== PDE2A (cGMP-dependent 3',5'-cyclic phosphodiesterase) in Homo sapiens [O00408] ==

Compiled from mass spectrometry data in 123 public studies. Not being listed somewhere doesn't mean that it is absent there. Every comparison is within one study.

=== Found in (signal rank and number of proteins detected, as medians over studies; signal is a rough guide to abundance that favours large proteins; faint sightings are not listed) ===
premotor cortex: no. 240 of 3700 (1 study)
perirhinal cortex: no. 490 of 4900 (1 study)
entorhinal cortex: no. 550 of 4800 (1 study)
temporal cortex: no. 610 of 4800 (2 studies, 520 to 710)
prefrontal cortex: no. 630 of 5000 (2 studies, 540 to 720)
cerebral cortex: no. 790 of 5500 (5 studies, 600 to 1200)
temporal lobe: no. 740 of 3800 (1 study)
iPSC-derived cortical neurons: no. 840 of 4600 (1 study)
substantia nigra: no. 700 of 3200 (4 studies, 110 to 850)
dermal microvascular endothelial cells: no. 1000 of 6500 (1 study)
hippocampus: no. 850 of 4100 (3 studies, 620 to 860)
white matter: no. 880 of 4100 (2 studies, 790 to 980)
hippocampal graft (Homo sapiens with Mus musculus): no. 1200 of 7600 (1 study)
endothelial colony forming cells: no. 1400 of 8300 (1 study)
frontal cortex: no. 920 of 3500 (6 studies, 280 to 3000)
brain: no. 1100 of 4700 (5 studies, 850 to 3600)
meninges: no. 830 of 2400 (1 study)
COR-L24 cells: no. 1700 of 8500 (1 study)
liver sinusoidal endothelial cells: no. 1500 of 6800 (1 study)
olfactory bulb: no. 1100 of 3000 (2 studies, 890 to 1300)
amygdala: no. 860 of 1700 (1 study)
pelvis bone marrow: no. 1600 of 5500 (1 study)
middle temporal gyrus: no. 1300 of 3200 (1 study)
parietal cortex: no. 1500 of 3700 (1 study)
lung microvascular endothelial cells: no. 1700 of 4600 (1 study)
dorsolateral prefrontal cortex: no. 1400 of 2800 (1 study)
occipital cortex: no. 1600 of 3800 (1 study)
skull bone marrow: no. 1700 of 4300 (1 study)
dermal lymphatic endothelial cells: no. 1800 of 4600 (1 study)
blastocyst: no. 2100 of 5800 (1 study)
visceral adipose tissue: no. 1400 of 2500 (1 study)
iPSC-derived neurons: no. 2400 of 6800 (4 studies, 2300 to 3900)
sensorimotor cortex: no. 1700 of 3200 (1 study)
liver endothelial cells: no. 2800 of 8400 (1 study)
LM2 cells: no. 2600 of 7100 (1 study)
blood platelets: no. 2000 of 4100 (1 study)
dentate gyrus: no. 2200 of 4900 (1 study)
blood outgrowth endothelial cells: no. 2900 of 8300 (1 study)
internal thoracic artery endothelial cells: no. 1800 of 3000 (1 study)
motor cortex: no. 1800 of 3000 (1 study)
thoracic aorta: no. 2800 of 6800 (1 study)
skin: no. 2100 of 3700 (1 study)
cardiac endothelial cells: no. 3400 of 8400 (1 study)
lung endothelial cells: no. 3400 of 8500 (1 study)
induced neurons: no. 3000 of 6100 (3 studies, 2000 to 3000)
LS1034 cells: no. 3400 of 7900 (1 study)
glioblastoma tumor: no. 2200 of 3100 (1 study)
MDA-MB-231 cells: no. 3300 of 7200 (2 studies, 1300 to 5200)
adrenal gland: no. 3200 of 6900 (2 studies, 2300 to 4100)
kidney endothelial cells: no. 3700 of 8500 (1 study)
liver: no. 3000 of 5600 (5 studies, 910 to 4000)
telencephalic organoids: no. 3200 of 5900 (1 study)
HFFF-TERT fibroblasts (Homo sapiens with Human betaherpesvirus 5): no. 3300 of 6200 (1 study)
subcutaneous adipose tissue: no. 3000 of 4800 (2 studies, 2500 to 3600)
vertebra bone marrow: no. 3200 of 5400 (1 study)
breast: no. 3800 of 7300 (1 study)
HUVEC: no. 4000 of 7300 (2 studies, 3200 to 4800)
differentiated neural progenitor cells: no. 3800 of 5900 (1 study)
soleus muscle: no. 3800 of 5800 (1 study)
U2OS cells: no. 4500 of 7400 (3 studies, 3800 to 5300)
EA.hy926 cells: no. 4600 of 7900 (2 studies, 4300 to 4900)
pancreatic neuroendocrine neoplasm: no. 4400 of 7000 (1 study)
iPSC-derived dopaminergic neurons: no. 5000 of 8800 (1 study)
placenta barrier model: no. 4500 of 7000 (1 study)
DLD-1 cells: no. 4900 of 8100 (2 studies, 4200 to 5600)
medulloblastoma: no. 4900 of 8200 (1 study)
kidney: no. 4300 of 6400 (1 study)
D283 Med cells: no. 5300 of 9600 (1 study)
medulloblastoma tumor: no. 5000 of 8300 (1 study)
SK-N-BE(2) cells: no. 4800 of 7600 (1 study)
BE(2)-C cells: no. 4900 of 7400 (1 study)
cerebral organoids: no. 5100 of 7700 (2 studies, 5100 to 5200)
HT-1080 cells: no. 5600 of 8900 (1 study)
brain endothelial cells: no. 5800 of 8500 (1 study)
MAST109 cells: no. 6000 of 8700 (1 study)

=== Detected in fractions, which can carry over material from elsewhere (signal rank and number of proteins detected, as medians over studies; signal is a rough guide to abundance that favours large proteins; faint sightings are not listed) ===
cerebral cortex, synaptoneurosomes: no. 270 of 5400 (1 study)
angular gyrus, Sarkosyl-soluble fraction: no. 450 of 4000 (1 study)
cerebral cortex, insoluble fraction: no. 360 of 1200 (1 study)
angular gyrus, sarkosyl-insoluble fraction: no. 940 of 7500 (1 study)
SK-N-BE(2)-C cells, plasma membrane: no. 850 of 4900 (1 study)
NGP cells, plasma membrane: no. 1100 of 5500 (1 study)
Kelly cells, plasma membrane: no. 900 of 3400 (1 study)
cerebral cortex, microvessels: no. 1400 of 6100 (1 study)
IMR-5 cells, plasma membrane: no. 1300 of 4500 (1 study)

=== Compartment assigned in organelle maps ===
cytosol: U2OS cells
plasma membrane: iNeurons

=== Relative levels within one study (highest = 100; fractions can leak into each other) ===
pleura cancer cell lines 100, thyroid cancer cells 66, kidney cancer cell lines 44, haematopoietic and lymphoid cancer cell lines 42, down to esophagus cancer cell lines 15
liver sinusoidal endothelial cells 100, Kupffer cells 16
COR-L24 cells 100, TT cells 1
HUVEC 100

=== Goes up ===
10-week cortical organoids differentiated from human induced pluripotent stem cells vs human induced pluripotent stem cells (UCLiOO017-A-1 line); cortical organoids (IDMA medium) vs undifferentiated iPSCs: quantified only in IDMA organoid (n=3)
10-week cortical organoids differentiated from human induced pluripotent stem cells vs human induced pluripotent stem cells (UCLiOO017-A-1 line); cortical organoids (BrainPhys medium) vs undifferentiated iPSCs: quantified only in BrainPhys organoid (n=3)
human hiPSC-derived Ngn2-induced neurons vs human hiPSCs; Ngn2-induced neurons (18 days) vs hiPSCs: 7.6-fold (n=2)
human iPSC-derived NGN2-induced glial-free excitatory neurons (igNeurons) differentiated from iPSCs; 9 days of differentiation vs undifferentiated iPSCs: quantified only in Day 9 (n=3)
human iPSC-derived NGN2-induced glial-free excitatory neurons (igNeurons) differentiated from iPSCs; day 40 neurons vs undifferentiated iPSCs: quantified only in Day 40 (n=3)
human iPSC-derived cells carrying doxycycline-inducible NGN2, cultured feeder-free; day 7 of neuronal induction vs undifferentiated iPSCs: quantified only in Day 7 neurons (n=3)
human iPSC-derived cells carrying doxycycline-inducible NGN2, cultured feeder-free; day 14 of neuronal induction vs undifferentiated iPSCs: quantified only in Day 14 neurons (n=3)
human KOLF2.1J iPSCs differentiated into neurons in culture; day 10 of neuronal differentiation vs undifferentiated iPSCs: 5.4-fold (n=5)
human KOLF2.1J iPSCs differentiated into neurons in culture; day 14 of neuronal differentiation vs undifferentiated iPSCs: 6.4-fold (n=5)
human NGN3-inducible iPSC-derived neurons (NGN3m line) differentiated in culture; day 5 vs day 3 of doxycycline-induced NGN3 differentiation: quantified only in Day 5 (n=3)
human K029A melanoma cells; chronic BRAF-inhibitor resistant vs parental, both DMSO-treated: 9.6-fold (n=3)
chronically BRAF-inhibitor adapted human K029A melanoma cells; pitavastatin (24 h) vs DMSO, in LacZ-expressing cells: 1.5-fold (n=3)
immortalized human KM155C25 skeletal muscle satellite cells; differentiation day 1 (24 h) vs proliferating myoblasts (day -1): 1.3-fold (n=3)
immortalized human KM155C25 skeletal muscle satellite cells; differentiation day 2 (48 h) vs proliferating myoblasts (day -1): 2.1-fold (n=3)
immortalized human KM155C25 skeletal muscle satellite cells; differentiation day 3 (72 h) vs proliferating myoblasts (day -1): 3.8-fold (n=3)
immortalized human KM155C25 skeletal muscle satellite cells; differentiation day 4 (96 h) vs proliferating myoblasts (day -1): 4.6-fold (n=3)
human LUHMES cells differentiated towards neurons in culture; day 15 of differentiation vs day 0, wild type: 2.2-fold (n=3)
primary human myotubes differentiated in culture from skeletal muscle myoblasts in serum-free medium; IGF1 supplementation vs none, day 5 of differentiation: 2.4-fold (n=4)
primary human myotubes differentiated in culture from skeletal muscle myoblasts in serum-free medium; IGF1 supplementation vs none, day 9 of differentiation: 2-fold (n=4)
primary human myotubes differentiated in culture from skeletal muscle myoblasts in serum-free medium; day 10 vs day 1 of differentiation, without IGF1: 4.5-fold (n=4)
primary human myotubes differentiated in culture from skeletal muscle myoblasts in serum-free medium; day 10 vs day 1 of differentiation, with IGF1: 8.9-fold (n=4)
hSYN1::dTomato-positive cells FACS-sorted from telencephalic organoids grown from human H9 dual reporter stem cells; day 120 vs day 40 in hSYN1::dTomato+ neurons: 1.9-fold (n=3)
human PC3 cells; compound T (48 h) vs DMSO: 1.6-fold (n=3)
primary human retinal endothelial cells; miR-143 mimic vs scrambled control miRNA: 1.7-fold (n=4)
intact dorsal forebrain-enriched telencephalic organoids grown from human H9 embryonic stem cells; day 60 vs day 40: 2.2-fold (n=3)

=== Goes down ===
surgically resected breast tissue from patients with triple-negative breast cancer; triple-negative breast tumor vs matched adjacent non-tumor tissue: 6.9-fold (n=9)
frontal cortex tissue homogenates from human donors; cerebral amyloid angiopathy vs non-demented controls (Braak 0-3): 1.9-fold (n=5)
left ventricular myocardium of adult women; non-peripartum cardiomyopathy vs healthy donors: 1.4-fold (n=4)
H9 human embryonic stem cells differentiating into induced neurons by NGN2 induction; day 4 vs day 0 of neuronal differentiation: 1.3-fold (n=2)
H9 human embryonic stem cells differentiating into induced neurons by NGN2 induction; day 6 vs day 0 of neuronal differentiation: 1.5-fold (n=2)
H9 human embryonic stem cells differentiating into induced neurons by NGN2 induction; day 8 vs day 0 of neuronal differentiation: 1.6-fold (n=2)
H9 human embryonic stem cells differentiating into induced neurons by NGN2 induction; day 10 vs day 0 of neuronal differentiation: 1.6-fold (n=2)
liver tissue from patients with hepatocellular carcinoma; hepatocellular carcinoma tumor vs adjacent non-tumor tissue: 4.4-fold (n=124)
liver tissue of hepatocellular carcinoma patients; hepatocellular carcinoma tumor vs matched adjacent non-tumor tissue: 3.3-fold (n=8)
human LX-2 hepatic stellate cell line lysates; TGF-β1 vs untreated: 1.7-fold (n=6)
tissue-engineered human veins; reconditioning with whole blood vs decellularized: 1.3-fold (n=15)

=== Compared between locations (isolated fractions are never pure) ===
extracellular vesicles isolated by density gradient from postmortem brain tissue of individuals with Alzheimer's disease; density fraction 4 (endo-lysosomal-enriched EVs) vs fraction 1 (plasma membrane-enriched EVs): 3.4-fold higher (n=8)
cortical brain tissue of healthy adult humans; isolated cerebral vessels vs bulk cortical tissue: 3.7-fold lower (n=4)
Homo sapiens; immortalized HCMEC/D3 cells vs primary HBMVEC: 1.6-fold lower (n=3)
Homo sapiens; HUVECs vs iPSCs: quantified only in HUVEC (n=3)
Homo sapiens iPSC-derived cortical neurons; neurites vs somata, wild-type ZNF804A: 1.6-fold higher (n=5)
laser-microdissected formalin-fixed post-mortem human brain tissue; white matter vs cortex in control brain: 5.9-fold lower (n=3)

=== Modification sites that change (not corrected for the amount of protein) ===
S912 phosphorylation (O00408): washed blood platelets from healthy adult volunteers; CRP-XL (10 µg/ml, 5 min) vs resting: 1.5-fold lower (n=5)